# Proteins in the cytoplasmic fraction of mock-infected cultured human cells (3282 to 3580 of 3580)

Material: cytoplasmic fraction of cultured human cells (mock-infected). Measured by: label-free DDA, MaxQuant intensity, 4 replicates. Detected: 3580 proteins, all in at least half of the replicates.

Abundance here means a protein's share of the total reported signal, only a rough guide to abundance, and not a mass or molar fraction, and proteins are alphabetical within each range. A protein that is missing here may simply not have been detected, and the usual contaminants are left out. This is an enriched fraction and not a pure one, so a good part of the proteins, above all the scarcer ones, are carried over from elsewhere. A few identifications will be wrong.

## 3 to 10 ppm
ANAPC10 Anaphase-promoting complex subunit 10 [Q9UM13]
ANK3 Ankyrin-3 [Q12955]; usual location: cytoplasm and cytoskeleton
ANO6 Anoctamin-6 [Q4KMQ2]; usual location: cell membrane
ATAD3B ATPase family AAA domain-containing protein 3B [Q5T9A4]; usual location: mitochondrion
ATRX Transcriptional regulator ATRX [P46100]; usual location: nucleus and chromosome
AVEN Cell death regulator Aven [Q9NQS1]; usual location: endomembrane system
BMS1 Ribosome biogenesis protein BMS1 homolog [Q14692]; usual location: nucleus and nucleolus
BRD1 Bromodomain-containing protein 1 [O95696]; usual location: nucleus and chromosome
BUD31 Protein BUD31 homolog [P41223]; usual location: nucleus
C19orf53 Leydig cell tumor 10 kDa protein homolog [Q9UNZ5]
C2orf49 Ashwin [Q9BVC5]; usual location: nucleus
C4A/C4B Complement C4-A [P0C0L4]; usual location: secreted and synapse
CAAP1 Caspase activity and apoptosis inhibitor 1 [Q9H8G2]
CACTIN Splicing factor Cactin [Q8WUQ7]; usual location: nucleus and cytoplasm
CASP7 Caspase-7 [P55210]; usual location: cytoplasm and cytosol
CCDC22 Coiled-coil domain-containing protein 22 [O60826]; usual location: endosome and cytoplasm
CCS Copper chaperone for superoxide dismutase [O14618]; usual location: cytoplasm
CDC20 Cell division cycle protein 20 homolog [Q12834]; usual location: cytoplasm and cytoskeleton
CDC42BPG Serine/threonine-protein kinase MRCK gamma [Q6DT37]; usual location: cytoplasm
CENPV Centromere protein V [Q7Z7K6]; usual location: chromosome and centromere
CHD1L Chromodomain-helicase-DNA-binding protein 1-like [Q86WJ1]; usual location: nucleus and chromosome
CHUK Inhibitor of nuclear factor kappa-B kinase subunit alpha [O15111]; usual location: cytoplasm and nucleus
CIZ1 Cip1-interacting zinc finger protein [Q9ULV3]; usual location: nucleus
COMMD2 COMM domain-containing protein 2 [Q86X83]; usual location: cytoplasm
DAXX Death domain-associated protein 6 [Q9UER7]; usual location: cytoplasm and nucleus
DDX11/DDX11L8/DDX12P ATP-dependent DNA helicase DDX11 [Q96FC9]; usual location: nucleus and nucleolus
DDX18 ATP-dependent RNA helicase DDX18 [Q9NVP1]; usual location: nucleus and nucleolus
EIPR1 EARP and GARP complex-interacting protein 1 [Q53HC9]; usual location: Golgi
FAHD2A/FAHD2B Oxaloacetate tautomerase FAHD2A, mitochondrial [Q96GK7]; usual location: mitochondrion
FAM120B Constitutive coactivator of peroxisome proliferator-activated receptor gamma [Q96EK7]; usual location: nucleus
FBXO4 F-box only protein 4 [Q9UKT5]; usual location: cytoplasm
FOXO3 Forkhead box protein O3 [O43524]; usual location: cytoplasm and cytosol
FSD1 Fibronectin type III and SPRY domain-containing protein 1 [Q9BTV5]; usual location: cytoplasm and cytoskeleton
GCAT 2-amino-3-ketobutyrate coenzyme A ligase, mitochondrial [O75600]; usual location: mitochondrion and nucleus
GFER FAD-linked sulfhydryl oxidase ALR [P55789]; usual location: mitochondrion and cytoplasm
GFUS GDP-L-fucose synthase [Q13630]
GLG1 Golgi apparatus protein 1 [Q92896]; usual location: Golgi and cytoplasm
GNAI1 Guanine nucleotide-binding protein G(i) subunit alpha-1 [P63096]; usual location: nucleus and cytoplasm
H2AC21 Histone H2A type 2-B [Q8IUE6]; usual location: nucleus and chromosome
HLTF Helicase-like transcription factor [Q14527]; usual location: cytoplasm and nucleus
KRR1 KRR1 small subunit processome component homolog [Q13601]; usual location: nucleus and nucleolus
LSM6 U6 snRNA-associated Sm-like protein LSm6 [P62312]; usual location: cytoplasm and nucleus
MAK16 Protein MAK16 homolog [Q9BXY0]; usual location: nucleus and nucleolus
MAP2K7 Dual specificity mitogen-activated protein kinase kinase 7 [O14733]; usual location: nucleus and cytoplasm
MED1 Mediator of RNA polymerase II transcription subunit 1 [Q15648]; usual location: nucleus
MED4 Mediator of RNA polymerase II transcription subunit 4 [Q9NPJ6]; usual location: nucleus
MLF2 Myeloid leukemia factor 2 [Q15773]; usual location: cytoplasm and nucleus
MMTAG2 Multiple myeloma tumor-associated protein 2 [Q9BU76]
MORF4L2 Mortality factor 4-like protein 2 [Q15014]; usual location: nucleus
MPHOSPH6 M-phase phosphoprotein 6 [Q99547]; usual location: nucleus and nucleolus
MTMR6 Phosphatidylinositol-3,5-bisphosphate 3-phosphatase MTMR6 [Q9Y217]; usual location: cytoplasm and endoplasmic reticulum
NAT10 RNA cytidine acetyltransferase [Q9H0A0]; usual location: nucleus and nucleolus
NCAPH2 Condensin-2 complex subunit H2 [Q6IBW4]; usual location: nucleus and chromosome
NCK1 SH2/SH3 adapter protein NCK1 [P16333]; usual location: cytoplasm and endoplasmic reticulum
NECTIN2 Nectin-2 [Q92692]; usual location: cell membrane
NOL7 U3 small nucleolar RNA-associated protein NOL7 [Q9UMY1]; usual location: nucleus and nucleolus
NOM1 Nucleolar MIF4G domain-containing protein 1 [Q5C9Z4]; usual location: nucleus and nucleolus
NOP10 H/ACA ribonucleoprotein complex subunit 3 [Q9NPE3]; usual location: nucleus and nucleolus
NSD2 Histone-lysine N-methyltransferase NSD2 [O96028]; usual location: nucleus and chromosome
NSUN5 28S rRNA (cytosine-C(5))-methyltransferase [Q96P11]; usual location: nucleus and nucleolus
ORC5 Origin recognition complex subunit 5 [O43913]; usual location: nucleus and chromosome
P4HA2 Prolyl 4-hydroxylase subunit alpha-2 [O15460]; usual location: endoplasmic reticulum
PALM2AKAP2 PALM2-AKAP2 fusion protein [Q9Y2D5]; usual location: apical cell membrane
PBX1 Pre-B-cell leukemia transcription factor 1 [P40424]; usual location: nucleus
PDIA5 Protein disulfide-isomerase A5 [Q14554]; usual location: endoplasmic reticulum
PI4KB Phosphatidylinositol 4-kinase beta [Q9UBF8]; usual location: endomembrane system and mitochondrion
PIK3C3 Phosphatidylinositol 3-kinase catalytic subunit type 3 [Q8NEB9]; usual location: midbody and late endosome
PKP2 Plakophilin-2 [Q99959]; usual location: nucleus and cell junction
POLE4 DNA polymerase epsilon subunit 4 [Q9NR33]; usual location: nucleus
POLR3F DNA-directed RNA polymerase III subunit RPC6 [Q9H1D9]; usual location: nucleus
PRPF38A Pre-mRNA-splicing factor 38A [Q8NAV1]; usual location: nucleus
PTBP2 Polypyrimidine tract-binding protein 2 [Q9UKA9]; usual location: nucleus
PTBP3 Polypyrimidine tract-binding protein 3 [O95758]
PTDSS2 Phosphatidylserine synthase 2 [Q9BVG9]; usual location: endoplasmic reticulum
PTPRK Receptor-type tyrosine-protein phosphatase kappa [Q15262]; usual location: cell junction and adherens junction
PTRHD1 Putative peptidyl-tRNA hydrolase PTRHD1 [Q6GMV3]
RBM12B RNA-binding protein 12B [Q8IXT5]
RBPJ Recombining binding protein suppressor of hairless [Q06330]; usual location: nucleus and cytoplasm
RDH13 Retinol dehydrogenase 13 [Q8NBN7]; usual location: mitochondrion
RMDN3 Regulator of microtubule dynamics protein 3 [Q96TC7]; usual location: mitochondrion and cytoplasm
RPL7L1 Ribosomal protein uL30-like [Q6DKI1]
SCML2 Sex comb on midleg-like protein 2 [Q9UQR0]; usual location: nucleus
SDAD1 Protein SDA1 homolog [Q9NVU7]; usual location: nucleus and nucleolus
SFT2D3 Vesicle transport protein SFT2C [Q587I9]; usual location: membrane
SKA3 Spindle and kinetochore-associated protein 3 [Q8IX90]; usual location: cytoplasm and cytoskeleton
SMARCB1 SWI/SNF-related matrix-associated actin-dependent regulator of chromatin subfamily B member 1 [Q12824]; usual location: nucleus
SMC1B Structural maintenance of chromosomes protein 1B [Q8NDV3]; usual location: nucleus and chromosome
SPATS2L SPATS2-like protein [Q9NUQ6]; usual location: cytoplasm and nucleus
SPOUT1 28S rRNA (uridine-N(3))-methyltransferase [Q5T280]; usual location: cytoplasm and cytoskeleton
SQOR Sulfide:quinone oxidoreductase, mitochondrial [Q9Y6N5]; usual location: mitochondrion
SRBD1 S1 RNA-binding domain-containing protein 1 [Q8N5C6]
STK38 Serine/threonine-protein kinase 38 [Q15208]; usual location: nucleus and cytoplasm
TARBP1 tRNA (guanosine(18)-2'-O)-methyltransferase TARBP1 [Q13395]
TFCP2 Alpha-globin transcription factor CP2 [Q12800]; usual location: nucleus
THYN1 Thymocyte nuclear protein 1 [Q9P016]; usual location: nucleus
TIA1 Cytotoxic granule associated RNA binding protein TIA1 [P31483]; usual location: nucleus and cytoplasm
TMEM201 Transmembrane protein 201 [Q5SNT2]; usual location: nucleus and cytoplasm
TOR3A Torsin-3A [Q9H497]; usual location: cytoplasm and endoplasmic reticulum
TRIP11 Thyroid receptor-interacting protein 11 [Q15643]; usual location: Golgi and cytoplasm
TRMT61A tRNA (adenine(58)-N(1))-methyltransferase catalytic subunit TRMT61A [Q96FX7]; usual location: nucleus
TTK Dual specificity protein kinase TTK [P33981]
UBE3C Ubiquitin-protein ligase E3C [Q15386]
USF2 Upstream stimulatory factor 2 [Q15853]; usual location: nucleus
VCPIP1 Deubiquitinating protein VCPIP1 [Q96JH7]; usual location: nucleus and cytoplasm
VPS53 Vacuolar protein sorting-associated protein 53 homolog [Q5VIR6]; usual location: Golgi and endosome membrane
WDR33 pre-mRNA 3' end processing protein WDR33 [Q9C0J8]; usual location: nucleus
WDR48 WD repeat-containing protein 48 [Q8TAF3]; usual location: nucleus and cytoplasm
XPC DNA repair protein complementing XP-C cells [Q01831]; usual location: nucleus and chromosome
ZC3H7B Zinc finger CCCH domain-containing protein 7B [Q9UGR2]; usual location: nucleus
ZCCHC8 Zinc finger CCHC domain-containing protein 8 [Q6NZY4]; usual location: nucleus and nucleoplasm
ZCRB1 Zinc finger CCHC-type and RNA-binding motif-containing protein 1 [Q8TBF4]; usual location: nucleus and nucleoplasm
ZGPAT Zinc finger CCCH-type with G patch domain-containing protein [Q8N5A5]; usual location: nucleus
ZNF24 Zinc finger protein 24 [P17028]; usual location: nucleus
ZNF830 Zinc finger protein 830 [Q96NB3]; usual location: nucleus and chromosome

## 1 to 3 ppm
AATF Protein AATF [Q9NY61]; usual location: nucleus and nucleolus
ABCC4 ATP-binding cassette sub-family C member 4 [O15439]; usual location: basolateral cell membrane and apical cell membrane
ABLIM1 Actin-binding LIM protein 1 [O14639]; usual location: cytoplasm and cytoskeleton
AFF4 AF4/FMR2 family member 4 [Q9UHB7]; usual location: nucleus and chromosome
AFG2A ATPase family gene 2 protein homolog A [Q8NB90]; usual location: cytoplasm and mitochondrion
AGPAT5 1-acyl-sn-glycerol-3-phosphate acyltransferase epsilon [Q9NUQ2]; usual location: endoplasmic reticulum and nucleus
APOBEC3C/APOBEC3F/APOBEC3D DNA dC->dU-editing enzyme APOBEC-3C [Q9NRW3]; usual location: nucleus and cytoplasm
ARID2 AT-rich interactive domain-containing protein 2 [Q68CP9]; usual location: nucleus
BAZ1A Bromodomain adjacent to zinc finger domain protein 1A [Q9NRL2]; usual location: nucleus
BLOC1S3 Biogenesis of lysosome-related organelles complex 1 subunit 3 [Q6QNY0]; usual location: cytoplasm
BMI1/PCGF2 Polycomb complex protein BMI-1 [P35226]; usual location: nucleus and cytoplasm
BNIP1 Vesicle transport protein SEC20 [Q12981]; usual location: endoplasmic reticulum and mitochondrion
C11orf54 Ester hydrolase C11orf54 [Q9H0W9]; usual location: nucleus and cytoplasm
CAVIN1 Caveolae-associated protein 1 [Q6NZI2]; usual location: membrane and caveola
CCDC137 Coiled-coil domain-containing protein 137 [Q6PK04]; usual location: chromosome
CCDC59 Thyroid transcription factor 1-associated protein 26 [Q9P031]; usual location: nucleus
CDC42BPA Serine/threonine-protein kinase MRCK alpha [Q5VT25]; usual location: cytoplasm and cell projection
CDCA5 Sororin [Q96FF9]; usual location: nucleus and chromosome
CEP41 Centrosomal protein of 41 kDa [Q9BYV8]; usual location: cytoplasm and cytoskeleton
CHD7 Chromodomain-helicase-DNA-binding protein 7 [Q9P2D1]; usual location: nucleus and nucleolus
CMSS1 Protein CMSS1 [Q9BQ75]
COG7 Conserved oligomeric Golgi complex subunit 7 [P83436]; usual location: Golgi
COL14A1 Collagen alpha-1(XIV) chain [Q05707]; usual location: secreted and extracellular space
COQ6 Ubiquinone biosynthesis monooxygenase COQ6, mitochondrial [Q9Y2Z9]; usual location: mitochondrion and Golgi
CPNE8 Copine-8 [Q86YQ8]
CRBN Protein cereblon [Q96SW2]; usual location: cytoplasm and nucleus
CREB1 Cyclic AMP-responsive element-binding protein 1 [P16220]; usual location: nucleus
CSNK1G1/CSNK1G3/CSNK1G2 Casein kinase I isoform gamma-1 [Q9HCP0]; usual location: cytoplasm
CUX1 Homeobox protein cut-like 1 [P39880]; usual location: nucleus
DHX37 Probable ATP-dependent RNA helicase DHX37 [Q8IY37]; usual location: nucleus and nucleolus
DMAP1 DNA methyltransferase 1-associated protein 1 [Q9NPF5]; usual location: nucleus and cytoplasm
DNTTIP2 Deoxynucleotidyltransferase terminal-interacting protein 2 [Q5QJE6]; usual location: nucleus and nucleolus
DROSHA Ribonuclease 3 [Q9NRR4]; usual location: nucleus and nucleolus
DSC2 Desmocollin-2 [Q02487]; usual location: cell membrane and cell junction
EHMT2 Histone-lysine N-methyltransferase EHMT2 [Q96KQ7]; usual location: nucleus and chromosome
ERBIN Erbin [Q96RT1]; usual location: cell junction and hemidesmosome
ERCC2 General transcription and DNA repair factor IIH helicase subunit XPD [P18074]; usual location: nucleus and cytoplasm
ERCC3 General transcription and DNA repair factor IIH helicase/translocase subunit XPB [P19447]; usual location: nucleus
EXOC3 Exocyst complex component 3 [O60645]; usual location: cytoplasm and perinuclear region
FAM32A Protein FAM32A [Q9Y421]; usual location: nucleus
FOCAD Focadhesin [Q5VW36]; usual location: cell junction and focal adhesion
FUCA1 Tissue alpha-L-fucosidase [P04066]; usual location: lysosome
GAR1 H/ACA ribonucleoprotein complex subunit 1 [Q9NY12]; usual location: nucleus and nucleolus
GEMIN8 Gem-associated protein 8 [Q9NWZ8]; usual location: nucleus and gem
GIT2 ARF GTPase-activating protein GIT2 [Q14161]
GNG12 Guanine nucleotide-binding protein G(I)/G(S)/G(O) subunit gamma-12 [Q9UBI6]; usual location: cell membrane
GOLGA2 Golgin subfamily A member 2 [Q08379]; usual location: Golgi and endoplasmic reticulum
GPC4 Glypican-4 [O75487]; usual location: cell membrane and secreted
GTF3C2 General transcription factor 3C polypeptide 2 [Q8WUA4]; usual location: nucleus
HP1BP3 Heterochromatin protein 1-binding protein 3 [Q5SSJ5]; usual location: nucleus and chromosome
INA Alpha-internexin [Q16352]
INO80 Chromatin-remodeling ATPase INO80 [Q9ULG1]; usual location: cytoplasm and nucleus
INTS13 Integrator complex subunit 13 [Q9NVM9]; usual location: nucleus and cytoplasm
INTS3 Integrator complex subunit 3 [Q68E01]; usual location: nucleus and cytoplasm
ITGAV Integrin alpha-V [P06756]; usual location: cell membrane and cell junction
KDM2A Lysine-specific demethylase 2A [Q9Y2K7]; usual location: nucleus and nucleoplasm
KIAA1671 Uncharacterized protein KIAA1671 [Q9BY89]
KIF22 Kinesin-like protein KIF22 [Q14807]; usual location: nucleus and cytoplasm
KLHL15 Kelch-like protein 15 [Q96M94]; usual location: nucleus
LMCD1 LIM and cysteine-rich domains protein 1 [Q9NZU5]; usual location: cytoplasm and nucleus
LUM Lumican [P51884]; usual location: secreted and extracellular space
MBD1 Methyl-CpG-binding domain protein 1 [Q9UIS9]; usual location: nucleus and chromosome
MBD2 Methyl-CpG-binding domain protein 2 [Q9UBB5]; usual location: nucleus and chromosome
METTL13 eEF1A lysine and N-terminal methyltransferase [Q8N6R0]; usual location: cytoplasm and nucleus
MGA MAX gene-associated protein [Q8IWI9]; usual location: nucleus
MICU2 Calcium uptake protein 2, mitochondrial [Q8IYU8]; usual location: mitochondrion
MOCS3 Adenylyltransferase and sulfurtransferase MOCS3 [O95396]; usual location: cytoplasm and cytosol
MPHOSPH10 U3 small nucleolar ribonucleoprotein protein MPP10 [O00566]; usual location: nucleus and nucleolus
MYEF2 Myelin expression factor 2 [Q9P2K5]; usual location: nucleus
MYO1E Unconventional myosin-Ie [Q12965]; usual location: cytoplasm and cytoskeleton
NAGLU Alpha-N-acetylglucosaminidase [P54802]; usual location: lysosome
NARS2 Asparaginyl-tRNA synthetase [Q96I59]; usual location: mitochondrion
NBN Nibrin [O60934]; usual location: nucleus and chromosome
NCR3LG1 Natural cytotoxicity triggering receptor 3 ligand 1 [Q68D85]; usual location: cell membrane
NEDD4L/NEDD4 E3 ubiquitin-protein ligase NEDD4-like [Q96PU5]; usual location: cytoplasm and Golgi
NFIA Nuclear factor 1 A-type [Q12857]; usual location: nucleus
NIP7 60S ribosome subunit biogenesis protein NIP7 homolog [Q9Y221]; usual location: nucleus and nucleolus
NOL6 Nucleolar protein 6 [Q9H6R4]; usual location: nucleus and nucleolus
NOL8 Nucleolar protein 8 [Q76FK4]; usual location: nucleus and nucleolus
NSA2 Ribosome biogenesis protein NSA2 homolog [O95478]; usual location: nucleus and nucleolus
NSD1 Histone-lysine N-methyltransferase, H3 lysine-36 specific [Q96L73]; usual location: nucleus and chromosome
NUDT16L1 Tudor-interacting repair regulator protein [Q9BRJ7]; usual location: nucleus
NXT1 NTF2-related export protein 1 [Q9UKK6]; usual location: nucleus and cytoplasm
P3H3 Prolyl 3-hydroxylase 3 [Q8IVL6]; usual location: endoplasmic reticulum
PARN Poly(A)-specific ribonuclease PARN [O95453]; usual location: nucleus and cytoplasm
PAXIP1 PAX-interacting protein 1 [Q6ZW49]; usual location: nucleus and chromosome
PBX2 Pre-B-cell leukemia transcription factor 2 [P40425]; usual location: nucleus
PCF11 Pre-mRNA cleavage complex 2 protein Pcf11 [O94913]; usual location: nucleus
PHF8 Histone lysine demethylase PHF8 [Q9UPP1]; usual location: nucleus and nucleolus
PIK3R2/PIK3R1/PIK3R3 Phosphatidylinositol 3-kinase regulatory subunit beta [O00459]
PINX1 PIN2/TERF1-interacting telomerase inhibitor 1 [Q96BK5]; usual location: nucleus and nucleolus
PLGRKT Plasminogen receptor (KT) [Q9HBL7]; usual location: cell membrane
PML Protein PML [P29590]; usual location: nucleus and nucleoplasm
POLR1G DNA-directed RNA polymerase I subunit RPA34 [O15446]; usual location: nucleus and nucleolus
POM121C/POM121B Nuclear envelope pore membrane protein POM 121C [A8CG34]; usual location: nucleus and nuclear pore complex
PPHLN1 Periphilin-1 [Q8NEY8]; usual location: nucleus and cytoplasm
PPP1R10 Serine/threonine-protein phosphatase 1 regulatory subunit 10 [Q96QC0]; usual location: nucleus and chromosome
PRP4K Serine/threonine-protein kinase PRP4 homolog [Q13523]; usual location: nucleus and chromosome
PTDSS1 Phosphatidylserine synthase 1 [P48651]; usual location: endoplasmic reticulum
PTPN2 Tyrosine-protein phosphatase non-receptor type 2 [P17706]; usual location: endoplasmic reticulum and nucleus
PTPRG Receptor-type tyrosine-protein phosphatase gamma [P23470]; usual location: membrane
RAB6B Ras-related protein Rab-6B [Q9NRW1]; usual location: Golgi and endoplasmic reticulum
RAD51C DNA repair protein RAD51 homolog 3 [O43502]; usual location: nucleus and cytoplasm
RBMXL1 RNA binding motif protein, X-linked-like-1 [Q96E39]; usual location: nucleus
RCL1 RNA 3'-terminal phosphate cyclase-like protein [Q9Y2P8]; usual location: nucleus and nucleolus
RIOX2 Ribosomal oxygenase 2 [Q8IUF8]; usual location: nucleus and nucleolus
RPP38 Ribonuclease P protein subunit p38 [P78345]; usual location: nucleus and nucleolus
RRS1 Ribosome biogenesis regulatory protein homolog [Q15050]; usual location: nucleus and nucleolus
RSRC1 Serine/Arginine-related protein 53 [Q96IZ7]; usual location: nucleus and cytoplasm
SEC24B Protein transport protein Sec24B [O95487]; usual location: cytoplasmic vesicle and copii-coated vesicle membrane
SLC12A4/SLC12A6 Solute carrier family 12 member 4 [Q9UP95]; usual location: cell membrane
SLIT2 Slit homolog 2 protein [O94813]; usual location: secreted
SMARCA1 SWI/SNF-related matrix-associated actin-dependent regulator of chromatin subfamily A member 1 [P28370]; usual location: nucleus and chromosome
SMPD4 Sphingomyelin phosphodiesterase 4 [Q9NXE4]; usual location: endoplasmic reticulum and Golgi
SPIN1 Spindlin-1 [Q9Y657]; usual location: nucleus and nucleolus
SPTBN2 Spectrin beta chain, non-erythrocytic 2 [O15020]; usual location: cytoplasm and cytoskeleton
STRBP Spermatid perinuclear RNA-binding protein [Q96SI9]; usual location: cytoplasm
TAF9B/TAF9 Transcription initiation factor TFIID subunit 9B [Q9HBM6]; usual location: nucleus
TAOK1 Serine/threonine-protein kinase TAO1 [Q7L7X3]; usual location: cytoplasm
TCF20 Transcription factor 20 [Q9UGU0]; usual location: nucleus
THOC1 THO complex subunit 1 [Q96FV9]; usual location: nucleus and nucleoplasm
THOC7 THO complex subunit 7 [Q6I9Y2]; usual location: cytoplasm and nucleus
TMEM14C Transmembrane protein 14C [Q9P0S9]; usual location: mitochondrion
TMEM30A Cell cycle control protein 50A [Q9NV96]; usual location: membrane and cell membrane
TNRC6B Trinucleotide repeat-containing gene 6B protein [Q9UPQ9]; usual location: cytoplasm and p-body
TRA2A Transformer-2 protein homolog alpha [Q13595]; usual location: nucleus
TRIM27 Zinc finger protein RFP [P14373]; usual location: nucleus and cytoplasm
TTC27 Tetratricopeptide repeat protein 27 [Q6P3X3]
URB1 Nucleolar pre-ribosomal-associated protein 1 [O60287]; usual location: nucleus and nucleolus
USP36 Ubiquitin carboxyl-terminal hydrolase 36 [Q9P275]; usual location: nucleus and nucleolus
UTP15 U3 small nucleolar RNA-associated protein 15 homolog [Q8TED0]; usual location: nucleus and nucleolus
VEZF1 Vascular endothelial zinc finger 1 [Q14119]; usual location: nucleus
VIRMA Protein virilizer homolog [Q69YN4]; usual location: nucleus and nucleoplasm
VPS33B Vacuolar protein sorting-associated protein 33B [Q9H267]; usual location: late endosome membrane and lysosome
WIPF2 WAS/WASL-interacting protein family member 2 [Q8TF74]; usual location: cytoplasm and cytoskeleton
WIZ Protein Wiz [O95785]; usual location: nucleus
WRAP53 Telomerase Cajal body protein 1 [Q9BUR4]; usual location: nucleus and cajal body
WRAP73 WD repeat-containing protein WRAP73 [Q9P2S5]; usual location: cytoplasm and cytoskeleton
ZMYM2 Zinc finger MYM-type protein 2 [Q9UBW7]; usual location: nucleus
ZNF143 Zinc finger protein 143 [P52747]; usual location: nucleus
ZNF638 Zinc finger protein 638 [Q14966]; usual location: nucleus
ZNF711 Zinc finger protein 711 [Q9Y462]; usual location: nucleus

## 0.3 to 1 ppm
ACY1 Aminoacylase-1 [Q03154]; usual location: cytoplasm
AURKA Aurora kinase A [O14965]; usual location: cytoplasm and cytoskeleton
BRD3 Bromodomain-containing protein 3 [Q15059]; usual location: nucleus and chromosome
CDCA7L Cell division cycle-associated 7-like protein [Q96GN5]; usual location: cytoplasm and nucleus
DDX51 ATP-dependent RNA helicase DDX51 [Q8N8A6]; usual location: nucleus and nucleolus
DDX52 Probable ATP-dependent RNA helicase DDX52 [Q9Y2R4]; usual location: nucleus and nucleolus
DPH1 2-(3-amino-3-carboxypropyl)histidine synthase subunit 1 [Q9BZG8]; usual location: nucleus and cytoplasm
EED Polycomb protein EED [O75530]; usual location: nucleus and chromosome
FRG1 Protein FRG1 [Q14331]; usual location: nucleus and cajal body
FYN Tyrosine-protein kinase Fyn [P06241]; usual location: cytoplasm and nucleus
INTS11 Integrator complex subunit 11 [Q5TA45]; usual location: nucleus and cytoplasm
INTS5 Integrator complex subunit 5 [Q6P9B9]; usual location: nucleus and cytoplasm
KIF20A Kinesin-like protein KIF20A [O95235]; usual location: Golgi and cytoplasm
KMT2A Histone-lysine N-methyltransferase 2A [Q03164]; usual location: nucleus
KNOP1 Lysine-rich nucleolar protein 1 [Q1ED39]; usual location: nucleus and nucleolus
MED12/MED12L Mediator of RNA polymerase II transcription subunit 12 [Q93074]; usual location: nucleus
MED23 Mediator of RNA polymerase II transcription subunit 23 [Q9ULK4]; usual location: nucleus
MTMR2 Phosphatidylinositol-3,5-bisphosphate 3-phosphatase MTMR2 [Q13614]; usual location: cytoplasm and early endosome membrane
PHF14 PHD finger protein 14 [O94880]; usual location: nucleus and chromosome
PIBF1 Progesterone-induced-blocking factor 1 [Q8WXW3]; usual location: cytoplasm and cytoskeleton
POLR1A DNA-directed RNA polymerase I subunit RPA1 [O95602]; usual location: nucleus and nucleolus
RALGAPA1 Ral GTPase-activating protein subunit alpha-1 [Q6GYQ0]; usual location: cytoplasm and nucleus
RBM7 RNA-binding protein 7 [Q9Y580]; usual location: nucleus and nucleoplasm
REXO4 RNA exonuclease 4 [Q9GZR2]; usual location: nucleus and nucleolus
RIOX1 Ribosomal oxygenase 1 [Q9H6W3]; usual location: nucleus and nucleolus
RPF2 Ribosome production factor 2 homolog [Q9H7B2]; usual location: nucleus and nucleolus
RRP7A Ribosomal RNA-processing protein 7 homolog A [Q9Y3A4]; usual location: nucleus and nucleolus
RRP8 Ribosomal RNA-processing protein 8 [O43159]; usual location: nucleus and nucleolus
SCAF11 Protein SCAF11 [Q99590]; usual location: nucleus
SENP1 Sentrin-specific protease 1 [Q9P0U3]; usual location: nucleus and cytoplasm
SUN1 SUN domain-containing protein 1 [O94901]; usual location: nucleus
TRRAP Transformation/transcription domain-associated protein [Q9Y4A5]; usual location: nucleus
VPS18 Vacuolar protein sorting-associated protein 18 homolog [Q9P253]; usual location: late endosome membrane and lysosome
ZMYND8 MYND-type zinc finger-containing chromatin reader ZMYND8 [Q9ULU4]; usual location: nucleus and chromosome
ZNF512 Zinc finger protein 512 [Q96ME7]; usual location: nucleus

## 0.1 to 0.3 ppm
NRDE2 Nuclear exosome regulator NRDE2 [Q9H7Z3]; usual location: nucleus and nucleolus
OVCA2 Esterase OVCA2 [Q8WZ82]
PPP1R9B Neurabin-2 [Q96SB3]; usual location: cytoplasm and cytoskeleton
PTPN13 Tyrosine-protein phosphatase non-receptor type 13 [Q12923]; usual location: cytoplasm and cytoskeleton
SLTM SAFB-like transcription modulator [Q9NWH9]; usual location: nucleus
UTP14A U3 small nucleolar RNA-associated protein 14 homolog A [Q9BVJ6]; usual location: nucleus and nucleolus
YTHDC1 YTH domain-containing protein 1 [Q96MU7]; usual location: nucleus

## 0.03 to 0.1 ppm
KIDINS220 Kinase D-interacting substrate of 220 kDa [Q9ULH0]; usual location: membrane and late endosome